# Arabidopsis thaliana AT1G64430 protein (At1g64430)

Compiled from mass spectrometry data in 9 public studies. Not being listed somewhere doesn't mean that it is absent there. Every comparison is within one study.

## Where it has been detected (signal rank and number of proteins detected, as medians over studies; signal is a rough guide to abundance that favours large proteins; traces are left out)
- shoot; no. 2200 of 3700 (1 study)
- whole plant; no. 3200 of 4800 (3 studies, 3100 to 7000)
- seedling; no. 4000 of 6300 (3 studies, 1300 to 4300)

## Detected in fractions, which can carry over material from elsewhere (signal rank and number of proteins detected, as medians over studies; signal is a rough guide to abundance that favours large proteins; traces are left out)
- shoot, thylakoids; no. 740 of 2600 (1 study)

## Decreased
- leaves of mature rosette of Arabidopsis thaliana | ciaf1-1 mutant vs wild type Col-0 | 1.3× (n=2)
- shoots of 14-day-old Arabidopsis thaliana seedlings grown on MS Gelzan plates | proUBQ10::sfGFP-MfnG (OMY-producing) vs wild type | 1.8× (n=3)